Title: Drosophila melanogaster Hayan, Serine protease Hayan

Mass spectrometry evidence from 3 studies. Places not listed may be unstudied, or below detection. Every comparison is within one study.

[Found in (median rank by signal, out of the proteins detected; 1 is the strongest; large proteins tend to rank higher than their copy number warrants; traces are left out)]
prepupa; no. 3600 of 6900 (1 study)

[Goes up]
Drosophila melanogaster prepupae | Lsp2 knockdown vs control | 1.6× (n=6)

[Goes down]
fat body of third instar Drosophila melanogaster larvae | POLγ exonuclease-deficient mtDNA mutator vs tamas wild-type control | 3.8× (n=4)

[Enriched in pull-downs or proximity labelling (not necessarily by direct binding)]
biotinylated proteins pulled down from larval hemolymph of Drosophila melanogaster expressing a biotin ligase in the fat body | Golgi Mgat2-TurboID vs cytosolic V5-TurboID | 12× (n=3)
biotinylated proteins pulled down from larval hemolymph of Drosophila melanogaster expressing a biotin ligase in the fat body | ER BirA*G3-ER vs lacZ control without TurboID | 12× (n=3)
biotinylated proteins pulled down from larval hemolymph of Drosophila melanogaster expressing a biotin ligase in the fat body | Golgi Mgat2-TurboID vs lacZ control without TurboID | 8× (n=3)